# At1g78010 TrmE-type G domain-containing protein in Arabidopsis thaliana

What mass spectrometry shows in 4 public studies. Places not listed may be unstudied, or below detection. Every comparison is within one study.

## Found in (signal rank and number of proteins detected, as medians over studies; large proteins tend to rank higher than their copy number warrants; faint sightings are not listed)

* seedling; no. 3800 of 6100 (3 studies, 3000 to 4100)

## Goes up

* Arabidopsis thaliana Col-0 plants | carbon starvation vs control with carbon | 1.6× (n=4)

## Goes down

* Arabidopsis thaliana plants | carbon starvation vs control with carbon, in atg7 knockout | 2× (n=4)
* Arabidopsis thaliana plants | nitrogen starvation vs control with nitrogen, in atg7 knockout | quantified only in atg7 control (n=4)
* Arabidopsis thaliana plants | carbon starvation vs control with carbon, in atg8 nine-gene mutant | 1.7× (n=4)
* Arabidopsis thaliana plants | nitrogen starvation vs control with nitrogen, in atg8 nine-gene mutant | 7.3× (n=4)